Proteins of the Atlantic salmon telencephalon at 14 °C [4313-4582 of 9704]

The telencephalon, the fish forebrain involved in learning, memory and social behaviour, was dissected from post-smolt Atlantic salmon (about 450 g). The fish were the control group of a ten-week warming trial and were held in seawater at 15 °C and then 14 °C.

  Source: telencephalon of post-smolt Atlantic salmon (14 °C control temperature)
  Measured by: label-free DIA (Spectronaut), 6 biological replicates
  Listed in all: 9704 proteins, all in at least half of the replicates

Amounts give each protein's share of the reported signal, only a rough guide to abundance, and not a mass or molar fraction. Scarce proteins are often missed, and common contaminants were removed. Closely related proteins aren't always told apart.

  NACA – Nascent polypeptide-associated complex subunit alpha [C0HAQ3]; 19 ppm
  PUR1 – Amidophosphoribosyltransferase [C0HAG6]; 19 ppm
  eif3m – Eukaryotic translation initiation factor 3 subunit M [B5DGK2]; 19 ppm
  LOC106561048 – MOB kinase activator 2-like isoform X1 [A0A1S3KNC6]; 19 ppm
  LOC106590780 – TGF-beta-activated kinase 1 and MAP3K7-binding protein 1-like [A0A1S3QC39]; 19 ppm
  LOC100196748 – Quinone oxidoreductase-like protein 1 isoform X1 [A0A1S3MR02]; 19 ppm
  LOC106609124 – Lamina-associated polypeptide 2, isoforms beta/gamma-like isoform X1 [A0A1S3SFC8]; 19 ppm
  MEP50 – Methylosome protein 50 [B5X4D5]; 19 ppm
  HN1 – Hematological and neurological expressed 1 protein [B5DG76]; 19 ppm
  LOC106607890 – non-specific serine/threonine protein kinase [A0A1S3S922]; 19 ppm
  LOC106585387 – Histidine triad nucleotide-binding protein 2, mitochondrial [A0A1S3PHY6]; 19 ppm
  pkha1 – Pleckstrin homology domain-containing family A member 1 isoform X1 [A0A1S3Q308]; 19 ppm
  LOC106563625 – Serine/threonine-protein phosphatase [A0A1S3L211]; 19 ppm
  LOC106582372 – Phosphoinositide phospholipase C [A0A1S3P043]; 19 ppm
  LOC106606355 – Dual specificity mitogen-activated protein kinase kinase 6-like [A0A1S3S0L6]; 19 ppm
  LOC106599721 – adenylate cyclase [A0A1S3R2A6]; 19 ppm
  LOC106584025 – KN motif and ankyrin repeat domain-containing protein 4-like [A0A1S3P9F5]; 19 ppm
  idi1 – isopentenyl-diphosphate Delta-isomerase [A0A1S3NBY7]; 19 ppm
  LOC106563398 – Protein PBDC1-like [A0A1S3L1F6]; 19 ppm
  kiaa0513 – Uncharacterized protein KIAA0513 homolog isoform X1 [A0A1S3MNN2]; 19 ppm
  pddc1 – Parkinson disease 7 domain-containing protein 1 isoform X1 [A0A1S3KSJ6]; 19 ppm
  NARG1 – N-alpha-acetyltransferase 15, NatA auxiliary subunit [B5X2S1]; 19 ppm
  LOC106567116 – Phospholipid-transporting ATPase [A0A1S3LKY1]; 19 ppm
  LOC106582273 – SEC14 domain and spectrin repeat-containing protein 1 isoform X1 [A0A1S3NZ40]; 18 ppm
  LOC106596916 – Rab-3A-interacting protein-like [A0A1S3QU52]; 18 ppm
  LOC106606187 – Oxidoreductase GLYR1 [A0A1S3S016]; 18 ppm
  LOC106593256 – Huntingtin-like [A0A1S3QJ92]; 18 ppm
  LOC106606044 – Non-syndromic hearing impairment protein 5-like [A0A1S3RZE6]; 18 ppm
  LOC106597522 – Interferon-induced guanylate-binding protein 1-like [A0A1S3QVR2]; 18 ppm
  LOC106612901 – Rab5 GDP/GTP exchange factor-like [A0A1S3T0A7]; 18 ppm
  LOC106594815 – Huntingtin-like [A0A1S3QNN6]; 18 ppm
  dlg2 – Disks large homolog 2 isoform X1 [A0A1S3LNF1]; 18 ppm
  mx2 – Mx1 protein [Q98990]; 18 ppm
  LOC106571955 – Kinesin heavy chain isoform 5A-like isoform X1 [A0A1S3MCV3]; 18 ppm
  LOC106579852 – Long-chain-fatty-acid--CoA ligase [A0A1S3NK30]; 18 ppm
  LOC106601341 – Mucin-17-like isoform X1 [A0A1S3R9Z8]; 18 ppm
  LOC106571902 – IQ motif and SEC7 domain-containing protein 1-like isoform X1 [A0A1S3MCL0]; 18 ppm
  mrpl53 – 39S ribosomal protein L53, mitochondrial [A0A1S3M6A1]; 18 ppm
  LOC106583833 – Constitutive coactivator of PPAR-gamma-like protein 1 homolog isoform X3 [A0A1S3P8H4]; 18 ppm
  LOC106586125 – Double-stranded RNA-specific editase 1-like isoform X1 [A0A1S3PLD6]; 18 ppm
  LOC106570498 – Tubulointerstitial nephritis antigen-like [A0A1S3M5Y5]; 18 ppm
  c5 – Complement C5 [A0A1S3PRG9]; 18 ppm
  LOC100380658 – calcium/calmodulin-dependent protein kinase [A0A1S3NDV9]; 18 ppm
  LOC100195798 – Caprin-1 isoform X1 [A0A1S3MIS8]; 18 ppm
  mt-co1 – Cytochrome c oxidase subunit 1 [Q9ZZM6]; 18 ppm
  LOC106601235 – Tetratricopeptide repeat protein 7B isoform X1 [A0A1S3R8S5]; 18 ppm
  LOC106583166 – Protein OSCP1-like isoform X1 [A0A1S3P4J2]; 18 ppm
  ccz1 – Vacuolar fusion protein CCZ1 homolog isoform X1 [A0A1S3Q727]; 18 ppm
  LOC106571353 – protein-tyrosine-phosphatase [A0A1S3MA06]; 18 ppm
  LOC106612595 – Neurofilament heavy polypeptide-like isoform X1 [A0A1S3SYE5]; 18 ppm
  LOC106604666 – FACT complex subunit SSRP1 [C0HB78]; 18 ppm
  LOC106573427 – C2 domain-containing protein 5-like isoform X1 [A0A1S3ML75]; 18 ppm
  LOC106575751 – Coagulation factor VII-like [A0A1S3MXK4]; 18 ppm
  LOC100380867 – Eukaryotic translation initiation factor 4B isoform X1 [A0A1S3P785]; 18 ppm
  LOC106604696 – Saxitoxin and tetrodotoxin-binding protein 2-like [A0A1S3RTD1]; 18 ppm
  cssa28h16orf62 – VPS35 endosomal protein-sorting factor-like [A0A1S3Q3Z4]; 18 ppm
  LOC106562317 – Caprin-1-like isoform X1 [A0A1S3KWB7]; 18 ppm
  LOC106564895 – Diacylglycerol kinase [A0A1S3L7S0]; 18 ppm
  PLOD3 – procollagen-lysine 5-dioxygenase [C0H9N6]; 18 ppm
  LOC106605483 – Uncharacterized protein si:dkey-122a22.2 isoform X1 [A0A1S3RWP6]; 18 ppm
  LOC106580040 – Lysosome membrane protein 2-like isoform X1 [A0A1S3NL02]; 18 ppm
  LOC106587292 – T-cell immunomodulatory protein-like [A0A1S3PTJ5]; 18 ppm
  LOC106609518 – Sodium-coupled neutral amino acid transporter 4-like [A0A1S3SHU1]; 18 ppm, found in 4 of 6
  ADK – Adenosine kinase [C0H8Q7]; 18 ppm
  LOC106582863 – Inositol 1,4,5-trisphosphate receptor [A0A1S3P2M8]; 18 ppm
  LOC106607799 – Cation-independent mannose-6-phosphate receptor-like [A0A1S3S8G5]; 18 ppm, found in 4 of 6
  LOC106606570 – Mitochondrial Rho GTPase [A0A1S3S2A6]; 18 ppm
  LOC100286423 – FACT complex subunit SSRP1 [A0A1S3STE1]; 18 ppm
  SIRT2 – NAD-dependent protein deacetylase [C0HBJ1]; 18 ppm
  LOC106566316 – Uncharacterized protein [A0A1S3LFH5]; 18 ppm
  LOC106567149 – 78 kDa glucose-regulated protein [A0A1S3LKW1]; 18 ppm
  hid1 – Protein HID1 isoform X1 [A0A1S3Q799]; 18 ppm
  LOC106581141 – CD166 antigen homolog A-like isoform X1 [A0A1S3NT59]; 18 ppm
  LOC106563104 – EH domain-binding protein 1-like [A0A1S3KYN6]; 18 ppm
  LOC106563878 – Tripartite motif-containing protein 3-like [A0A1S3L2U1]; 18 ppm
  trim36 – RING-type E3 ubiquitin transferase [A0A1S3PJZ7]; 18 ppm
  LOC106565433 – Leucine-rich repeat flightless-interacting protein 1-like isoform X1 [A0A1S3LC34]; 18 ppm
  LOC106611415 – Tetratricopeptide repeat protein 9A-like [A0A1S3SRW4]; 18 ppm
  RPAB1 – DNA-directed RNA polymerase II subunit E [B5X8S7]; 18 ppm
  exoc2 – Exocyst complex component 2 [A0A1S3KIY4]; 18 ppm
  LOC106602766 – Mannosyl-oligosaccharide glucosidase [A0A1S3RH30]; 18 ppm
  LOC106584197 – Rho GTPase-activating protein 39-like isoform X1 [A0A1S3PAS5]; 18 ppm
  LOC106609255 – Synapsin-3-like [A0A1S3SG57]; 18 ppm
  HBS1L – HBS1-like protein [B5X3F5]; 18 ppm
  LOC106571085 – Signal-induced proliferation-associated 1-like protein 1 isoform X1 [A0A1S3M7R4]; 18 ppm
  LOC106569510 – C2 calcium-dependent domain-containing protein 4C-like [A0A1S3M028]; 18 ppm
  LOC106612815 – Ras-related protein Rab-23-like [A0A1S3SZS6]; 18 ppm
  LOC106587490 – 60S acidic ribosomal protein P2 [A0A1S3PW10]; 18 ppm
  LOC106592264 – Lysophosphatidylcholine acyltransferase 1-like [A0A1S3QGF9]; 18 ppm
  LOC106604527 – Glutamate receptor [A0A1S3RR22]; 18 ppm
  atat1 – Alpha-tubulin N-acetyltransferase 1 [A0A1S3Q2S9]; 18 ppm
  LOC106579447 – N-alpha-acetyltransferase 50 isoform X1 [A0A1S3NHV6]; 18 ppm
  COMD5 – COMM domain-containing protein 5 [B5X6J0]; 18 ppm
  DHR11 – Dehydrogenase/reductase SDR family member 11 [B5XAG0]; 18 ppm
  LOC106598992 – CREB-regulated transcription coactivator 1-like isoform X1 [A0A1S3QZG6]; 18 ppm
  LOC106568371 – Contactin-associated protein-like 4 [A0A1S3LT28]; 18 ppm
  LOC106581311 – Long-chain-fatty-acid--CoA ligase 3-like isoform X1 [A0A1S3NTK5]; 18 ppm
  LOC106612325 – DNA helicase [A0A1S3SWX7]; 18 ppm
  LOC106608119 – Heterogeneous nuclear ribonucleoprotein U-like [A0A1S3SAG0]; 18 ppm
  TSNAX – Translin-associated protein X [B5X645]; 18 ppm
  LOC106599912 – Catenin alpha-1-like [A0A1S3R303]; 18 ppm
  LOC106608002 – Utrophin-like isoform X1 [A0A1S3S9N9]; 18 ppm
  RUXF – Sm protein F [B5XEP8]; 18 ppm
  LOC106569870 – Brevican core protein-like isoform X1 [A0A1S3M1F7]; 18 ppm
  LOC106613719 – Phosphatidylinositol 4-phosphate 5-kinase type-1 gamma-like isoform X1 [A0A1S3T577]; 18 ppm
  svop – Synaptic vesicle 2-related protein isoform X1 [A0A1S3NN73]; 18 ppm
  LOC106586923 – Receptor-type tyrosine-protein phosphatase-like N [A0A1S3PR34]; 18 ppm
  LOC106585982 – Iron-sulfur cluster assembly 1 homolog, mitochondrial-like [A0A1S3PLK7]; 18 ppm
  LOC106565341 – SLIT-ROBO Rho GTPase-activating protein 3-like isoform X1 [A0A1S3LA19]; 18 ppm
  dab2 – Disabled homolog 2 isoform X1 [B5X191]; 18 ppm
  LOC106601278 – Noelin-2-like isoform X1 [A0A1S3RAS8]; 18 ppm
  LOC106593434 – Forkhead box protein K1-like [A0A1S3QKF4]; 18 ppm
  LOC106564481 – Ribonuclease [A0A1S3L6D3]; 18 ppm, found in 5 of 6
  LOC100194632 – Endothelial differentiation-related factor 1-1 [B5DGP6]; 18 ppm
  ptrf – Polymerase I and transcript release factor [A0A1S3NFH3]; 18 ppm
  LOC106572918 – Host cell factor 1-like isoform X1 [A0A1S3MJC2]; 18 ppm
  LOC106579405 – Cyclin-dependent kinase 14 isoform X1 [A0A1S3NH81]; 18 ppm
  COQ9 – Ubiquinone biosynthesis protein [B5X6S9]; 18 ppm
  CNN1 – Calponin [B9ELG2]; 18 ppm
  PPCT – Phosphatidylcholine transfer protein [B5XBG4]; 18 ppm
  LOC106566938 – Choline/ethanolaminephosphotransferase 1-like [A0A1S3LJJ3]; 18 ppm
  LOC106586486 – 60S ribosomal protein L31 [A0A1S3PPX0]; 18 ppm
  LOC106576110 – Neural Wiskott-Aldrich syndrome protein-like isoform X1 [A0A1S3MZ34]; 18 ppm
  LOC106569193 – Rho GTPase-activating protein 21-like isoform X1 [A0A1S3LYL6]; 18 ppm
  moxd1 – DBH-like monooxygenase protein 1 [A0A1S3S862]; 18 ppm, found in 4 of 6
  LOC106588378 – Major histocompatibility complex class I-related gene protein-like isoform X1 [A0A1S3PYH8]; 18 ppm
  LOC106600564 – 5'-AMP-activated protein kinase subunit beta-2-like [A0A1S3R5U2]; 18 ppm
  LOC106576716 – Monoacylglycerol lipase ABHD12-like isoform X1 [A0A1S3N2A4]; 18 ppm
  mllt4 – Afadin isoform X2 [A0A1S3S8H1]; 18 ppm
  csde1 – Cold shock domain-containing protein E1 isoform X1 [C0H9T0]; 18 ppm
  LOC106602595 – Bifunctional UDP-N-acetylglucosamine 2-epimerase/N-acetylmannosamine kinase-like isoform X1 [A0A1S3REP7]; 18 ppm
  LOC106586632 – Protein dopey-2-like isoform X1 [A0A1S3PPK6]; 18 ppm
  LOC106567261 – F-box only protein 6-like isoform X1 [A0A1S3LMS5]; 18 ppm
  hdhd2 – Haloacid dehalogenase-like hydrolase domain-containing protein 2 isoform X1 [A0A1S3LU64]; 18 ppm
  LOC106587746 – Inositol hexakisphosphate and diphosphoinositol-pentakisphosphate kinase [A0A1S3PVW2]; 18 ppm
  LOC106577074 – Regulating synaptic membrane exocytosis protein 1-like [A0A1S3N4G7]; 18 ppm
  LOC106611034 – Autophagy-related protein 2 homolog B-like isoform X1 [A0A1S3SPR1]; 18 ppm
  LOC106590633 – Alpha-mannosidase [A0A1S3QB74]; 18 ppm
  LOC106568295 – Tyrosine-protein phosphatase non-receptor type [A0A1S3LSL9]; 18 ppm
  LOC106578560 – Kinesin-like protein [A0A1S3NC39]; 18 ppm
  LOC106573246 – Laminin subunit beta-1-like [A0A1S3MK65]; 18 ppm, found in 4 of 6
  LOC106606697 – Cytosolic Fe-S cluster assembly factor narfl-like isoform X1 [A0A1S3S2I2]; 18 ppm
  LOC106584040 – Tetratricopeptide repeat protein 4-like [A0A1S3P9V2]; 18 ppm
  LOC106570098 – Sorting nexin-27-like isoform X1 [A0A1S3M2X8]; 18 ppm
  LOC106562521 – Serine/arginine repetitive matrix protein 2-like [A0A1S3KW65]; 18 ppm
  LOC106608270 – Vacuolar protein sorting-associated protein 18 homolog [A0A1S3SB87]; 18 ppm
  LOC106576082 – protein-tyrosine-phosphatase [A0A1S3MYW7]; 18 ppm
  oplah – 5-oxoprolinase [A0A1S3NHW5]; 18 ppm
  LOC106585115 – Nucleolysin TIA-1 isoform p40-like [A0A1S3PFN8]; 18 ppm
  LOC106592341 – Guanine nucleotide-binding protein subunit gamma [A0A1S3QGM2]; 18 ppm
  SDF2L – Stromal cell-derived factor 2-like protein 1 [B5XD14]; 18 ppm
  LOC106579474 – MAP7 domain-containing protein 2-like isoform X1 [A0A1S3NI13]; 18 ppm
  LOC106569442 – Zinc-binding protein A33-like [A0A1S3LZC9]; 18 ppm
  PTA1 – Pleiotrophic factor-alpha-1 [B9ENR2]; 18 ppm
  LOC106568584 – Paralemmin-2-like [A0A1S3LU88]; 18 ppm
  LOC106575426 – Phospholipase D1-like [A0A1S3MXC8]; 18 ppm
  LOC106580086 – Guanine nucleotide-binding protein G(Q) subunit alpha-like [A0A1S3NLA7]; 18 ppm
  CPSF3 – Cleavage and polyadenylation specificity factor subunit 3 [B5X1A0]; 18 ppm
  LOC106585510 – Splicing factor 3A subunit 1-like isoform X1 [A0A1S3PI38]; 18 ppm
  LOC106561979 – Uncharacterized protein KIAA0754 [A0A1S3KUF9]; 18 ppm
  LOC106562119 – Solute carrier family 25 member 46 [A0A1S3KU23]; 18 ppm
  fus – RNA-binding protein FUS isoform X1 [A0A1S3R6J7]; 18 ppm
  vil1 – Villin-1 [A0A1S3NWI6]; 18 ppm
  rbx1 – E3 ubiquitin-protein ligase RBX1 [Q8QG64]; 18 ppm
  LOC106560285 – Nucleoprotein TPR [A0A1S3KIE3]; 18 ppm
  LOC106576382 – [tau protein] kinase [A0A1S3N0J0]; 18 ppm
  cbln2 – Cerebellin-2 [A0A1S3NB80]; 18 ppm
  LOC106612364 – Protein IWS1 homolog isoform X1 [A0A1S3SX35]; 18 ppm
  LOC106579760 – D-beta-hydroxybutyrate dehydrogenase, mitochondrial-like [A0A1S3NJG6]; 18 ppm
  LOC106569506 – Golgi reassembly-stacking protein 2-like isoform X1 [A0A1S3M0C8]; 18 ppm
  RL37A – 60S ribosomal protein L37a [B5DGW2]; 18 ppm
  THUM3 – THUMP domain-containing protein 3 [B5X4K6]; 18 ppm
  LOC106609263 – Aryl hydrocarbon receptor nuclear translocator-like [A0A1S3SG80]; 18 ppm
  LOC106607860 – Epoxide hydrolase 1 [A0A1S3S8V3]; 18 ppm
  LOC106594232 – SH3 and multiple ankyrin repeat domains protein 3-like [A0A1S3QMX1]; 18 ppm
  LOC106588899 – Uncharacterized protein si:ch211-13c6.2 isoform X1 [A0A1S3Q3D4]; 18 ppm
  msto1 – Protein misato homolog 1 [A0A1S3M1E0]; 18 ppm
  LOC106575022 – Carbonic anhydrase 14-like isoform X1 [A0A1S3MU48]; 18 ppm
  LOC106563167 – CAAX prenyl protease [A0A1S3KZ58]; 18 ppm
  LOC106611629 – Signal recognition particle subunit SRP72 [A0A1S3ST48]; 18 ppm
  LOC106574324 – ATP-binding cassette sub-family B member 6 [A0A1S3MS74]; 18 ppm
  smdt1 – Essential MCU regulator, mitochondrial [A0A1S3S4A8]; 18 ppm
  PFD1 – Prefoldin subunit 1 [B5XEW9]; 18 ppm
  LOC106591656 – Paralemmin-1-like [A0A1S3QET6]; 18 ppm
  LOC106607215 – Intercellular adhesion molecule 2-like [A0A1S3S4Y0]; 18 ppm
  LOC106603156 – Protein phosphatase 1 regulatory subunit 14B-like [A0A1S3RI20]; 18 ppm
  LOC106582390 – Signal recognition particle 14 kDa protein [A0A1S3P0A8]; 17 ppm
  LOC106576329 – Liprin-alpha-2-like isoform X1 [A0A1S3N0T1]; 17 ppm
  LOC106577720 – Sulfotransferase [A0A1S3N896]; 17 ppm
  plekhg1 – Pleckstrin homology domain-containing family G member 1 isoform X1 [A0A1S3S9G9]; 17 ppm, found in 5 of 6
  LOC106560979 – Plexin-B2-like [A0A1S3KMW4]; 17 ppm
  LOC106565798 – Cadherin-4-like isoform X1 [A0A1S3LCY3]; 17 ppm
  LOC106586757 – non-specific serine/threonine protein kinase [A0A1S3PQ87]; 17 ppm
  LOC106560436 – Protein ERGIC-53-like [A0A1S3KJ97]; 17 ppm
  dnah9 – Dynein heavy chain 9, axonemal [A0A1S3Q6H3]; 17 ppm
  LOC106575541 – Pre-B-cell leukemia transcription factor-interacting protein 1-like isoform X1 [A0A1S3MXV5]; 17 ppm
  ckm1 – creatine kinase [B5DGN9]; 17 ppm
  LOC106572946 – IQ motif and SEC7 domain-containing protein 2-like [A0A1S3MII6]; 17 ppm
  prkd2 – protein kinase C [A0A1S3SXA2]; 17 ppm, found in 4 of 6
  RT07 – 28S ribosomal protein S7, mitochondrial [B5X703]; 17 ppm
  LOC106563177 – Kv channel-interacting protein 1-like isoform X1 [A0A1S3KZ68]; 17 ppm
  LOC106609605 – Exocyst complex component Sec8 [A0A1S3SI74]; 17 ppm
  lypa2 – palmitoyl-protein hydrolase [A0A1S3M283]; 17 ppm
  MA6D1 – MAP6 domain-containing protein 1 [C0H9T2]; 17 ppm
  pgm2l1 – phosphoglucomutase (alpha-D-glucose-1,6-bisphosphate-dependent) [A0A1S3SXH9]; 17 ppm
  LOC106566856 – Succinate dehydrogenase [ubiquinone] iron-sulfur subunit, mitochondrial [A0A1S3LIS2]; 17 ppm
  LOC106581032 – NAD(+) hydrolase SARM1 [A0A1S3NRY2]; 17 ppm
  LOC106583020 – protein-tyrosine-phosphatase [A0A1S3P3N0]; 17 ppm
  LOC106564681 – Myosin-10-like isoform X1 [A0A1S3L5X9]; 17 ppm
  nampt – Nicotinamide phosphoribosyltransferase [A0A1S3KSV7]; 17 ppm
  LOC106561783 – ATP-dependent Clp protease ATP-binding subunit clpX-like, mitochondrial isoform X1 [A0A1S3KSC5]; 17 ppm
  LOC106562057 – B-cadherin-like [A0A1S3KU01]; 17 ppm
  LOC106611065 – RAS guanyl-releasing protein 1-like isoform X1 [A0A1S3SPY6]; 17 ppm
  LOC106581268 – 28S ribosomal protein S23, mitochondrial-like [A0A1S3NTH4]; 17 ppm
  PTA2 – Midkine-B-like [B9EQ52]; 17 ppm
  LOC106564301 – Tuberin-like [A0A1S3L4F3]; 17 ppm
  LOC106567233 – PRA1 family protein [A0A1S3LLM5]; 17 ppm
  LOC100380654 – Periostin [A0A1S3RNL2]; 17 ppm, found in 5 of 6
  syn3 – Synapsin-3 [A0A1S3SF46]; 17 ppm
  stxbp3 – Syntaxin-binding protein 3 [A0A1S3KJD2]; 17 ppm
  UEVLD – Ubiquitin-conjugating enzyme E2 variant 3 [B5X3I4]; 17 ppm
  LOC106570558 – Stathmin [A0A1S3M5L8]; 17 ppm
  LOC106565640 – Rootletin-like isoform X1 [A0A1S3LC76]; 17 ppm
  LOC106576559 – Protein piccolo-like [A0A1S3N1A4]; 17 ppm
  RO32 – Heterogeneous nuclear ribonucleoprotein A3 homolog 2 [B5XBH7]; 17 ppm
  LOC106573054 – Collagen alpha-1(XIV) chain-like [A0A1S3MK17]; 17 ppm, found in 5 of 6
  roa1 – Heterogeneous nuclear ribonucleoprotein A1 isoform X1 [A0A1S3LJD4]; 17 ppm
  abi1 – Abl interactor 1 isoform X1 [B5X297]; 17 ppm
  hook3 – Protein Hook homolog 3 [A0A1S3MFK8]; 17 ppm
  ap4e1 – AP-4 complex subunit epsilon-1 isoform X1 [A0A1S3PE98]; 17 ppm
  LOC106602331 – Acidic leucine-rich nuclear phosphoprotein 32 family member [A0A1S3RDD9]; 17 ppm
  EI2BE – eIF-2B GDP-GTP exchange factor subunit epsilon [C0H8R1]; 17 ppm
  ubl4aa – Ubiquitin-like protein 4A-A [B5XFI8]; 17 ppm
  LOC106571713 – Uridine diphosphate glucose pyrophosphatase-like [A0A1S3MBK4]; 17 ppm
  LOC106562448 – talin-2-like [A0A1S3KW24]; 17 ppm
  grip2 – Glutamate receptor-interacting protein 2 isoform X1 [A0A1S3P846]; 17 ppm
  PURB – Transcriptional activator protein Pur-beta [B5X2A4]; 17 ppm
  LOC106570064 – Chloride intracellular channel protein [A0A1S3M3K8]; 17 ppm
  PYRD – Dihydroorotate dehydrogenase (quinone), mitochondrial [B5X2W8]; 17 ppm
  LOC106585225 – 3-oxoacyl-[acyl-carrier-protein] reductase FabG-like [A0A1S3PGC3]; 17 ppm
  LOC106562962 – Collagen alpha-1(V) chain-like isoform X1 [A0A1S3KY06]; 17 ppm
  zdhhc17 – Palmitoyltransferase [A0A1S3SIP5]; 17 ppm
  cul5 – Cullin-5 [A0A1S3T066]; 17 ppm
  CYSP2 – Digestive cysteine proteinase 1 [B5X4D9]; 17 ppm
  LOC106580774 – Tubulin-specific chaperone cofactor E-like protein isoform X1 [A0A1S3NR13]; 17 ppm
  LOC106606423 – Cytohesin-1-like [A0A1S3S0V9]; 17 ppm
  LOC106599769 – Serine/arginine-rich splicing factor 11-like isoform X1 [A0A1S3R2G6]; 17 ppm
  PARP3 – Poly [ADP-ribose] polymerase [B5X1N3]; 17 ppm
  LOC106560687 – Calcium signal-modulating cyclophilin ligand-like [A0A1S3KKY9]; 17 ppm
  LOC106571951 – SPRY domain-containing protein 4-like [A0A1S3MCX1]; 17 ppm, found in 5 of 6
  atp2a2 – Calcium-transporting ATPase [A0A1S3NKE3]; 17 ppm
  ARCH – Protein archease [B5X0Z4]; 17 ppm
  TGM2 – Protein-glutamine gamma-glutamyltransferase 2 [B5X1F9]; 17 ppm
  LOC106604691 – N-alpha-acetyltransferase 15, NatA auxiliary subunit-like isoform X1 [A0A1S3RS40]; 17 ppm
  chordc1 – Cysteine and histidine-rich domain-containing protein 1 isoform X1 [A0A1S3QGB6]; 17 ppm
  CD68 – Macrosialin [C0H9A0]; 17 ppm
  LOC106561110 – Heat shock factor-binding protein 1-like [A0A1S3KPJ3]; 17 ppm
  LOC106560533 – Myomegalin-like isoform X1 [A0A1S3KJT1]; 17 ppm
  RPB7 – DNA-directed RNA polymerase subunit [B5X965]; 17 ppm
  LOC106584358 – Tetratricopeptide repeat protein 39C isoform X1 [A0A1S3PBV3]; 17 ppm
  LOC106592095 – NACHT, LRR and PYD domains-containing protein 1-like [A0A1S3QHP6]; 17 ppm
  fam98a – Protein FAM98A [A0A1S3N4N2]; 17 ppm
  ISCA2 – Iron-sulfur cluster assembly 2 homolog, mitochondrial [B5XCZ2]; 17 ppm
  LOC106569798 – Netrin-G2-like [A0A1S3M122]; 17 ppm
  LOC106562352 – Lysine-specific histone demethylase [A0A1S3KVI8]; 17 ppm
  LOC106572399 – Cell division control protein 42 homolog [A0A1S3MFY8]; 17 ppm
  LOC106607995 – Metabotropic glutamate receptor 1-like isoform X1 [A0A1S3S9P3]; 17 ppm
  LOC106565185 – 5'-AMP-activated protein kinase subunit beta-1-like isoform X1 [A0A1S3L968]; 17 ppm
  LOC106578169 – Fibrinogen alpha chain [A0A1S3N9Y0]; 17 ppm
  LOC106574788 – Neurobeachin-like [A0A1S3MT48]; 17 ppm